## TG 16:0_16:1_22:6

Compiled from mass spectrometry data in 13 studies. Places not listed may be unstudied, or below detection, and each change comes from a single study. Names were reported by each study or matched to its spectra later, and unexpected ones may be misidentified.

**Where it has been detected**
* 17CM98 cells (Canis lupus familiaris) — 1 study
* Abram cells (Canis lupus familiaris) — 1 study
* Angus cells (Canis lupus familiaris) — 1 study
* C2 cells (Canis lupus familiaris) — 1 study
* CML10C2 cells (Canis lupus familiaris) — 1 study
* CML6M cells (Canis lupus familiaris) — 1 study
* CMT12 cells (Canis lupus familiaris) — 1 study
* CMT27 cells (Canis lupus familiaris) — 1 study
* Den-HSA cells (Canis lupus familiaris) — 1 study
* HMPOS cells (Canis lupus familiaris) — 1 study
* Moresco cells (Canis lupus familiaris) — 1 study
* Nike cells (Canis lupus familiaris) — 1 study
* OSA8 cells (Canis lupus familiaris) — 1 study
* Tyler1 cells (Canis lupus familiaris) — 1 study
* bone (Homo sapiens) — 1 study
* A375 cells (Homo sapiens) — 1 study
* blood serum (Homo sapiens) — 1 study
* HCT116 spheroids (Homo sapiens) — 1 study
* HT-29 spheroids (Homo sapiens) — 1 study
* adipocyte spheroids (Homo sapiens) — 1 study
* white adipose tissue (Homo sapiens) — 1 study
* brain (Mus musculus) — 1 study
* testis (Mus musculus) — 1 study
* ear skin (Mus musculus) — 1 study
* lung airways (Mus musculus) — 1 study
* liver (Mus musculus) — 1 study
* heart (Mus musculus) — 1 study
* perigonadal white adipose tissue (Mus musculus) — 1 study

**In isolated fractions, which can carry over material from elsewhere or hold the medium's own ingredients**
* heart, mitochondria (Mus musculus) — 1 study
* blood plasma, lipoprotein fractions (Mus musculus) — 1 study

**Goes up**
* cerulenin (IC50, 48 h) vs control [human HCT 116 colorectal cancer spheroids]: 1.9x (n=5)
* ozone vs filtered air, saline-sensitized [microdissected lung airways of adult male BALB/c mice]: 1.6x (n=8)
* mFOLFIRINOX for 24 h vs vehicle [human MiaPaCa-2 pancreatic cancer cells]: 5.7x (n=3)

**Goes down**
* Spade vs wild type at 8 weeks [ear skin of mice at 8 weeks of age]: 1.8x (n=4)
* Spade vs wild type at 10 weeks [ear skin of mice at 10 weeks of age]: 2.7x (n=3)
* adipocyte-specific ATGL knockout vs control [perigonadal white adipose tissue of adult mice]: 3.5x (n=4)